Bos taurus ARPP19 (cAMP-regulated phosphoprotein 19)

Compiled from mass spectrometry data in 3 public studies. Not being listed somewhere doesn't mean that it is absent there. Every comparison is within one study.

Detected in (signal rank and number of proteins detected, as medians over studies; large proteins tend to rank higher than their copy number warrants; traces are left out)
testis | rank 1700 of 4400 (1 study)
arcuate nucleus | rank 2400 of 4300 (1 study)

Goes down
primary bovine myoblast lines derived from skeletal muscle and expanded in culture | conventional differentiation medium vs undifferentiated myoblasts in myoblast medium | 2.6× (n=2)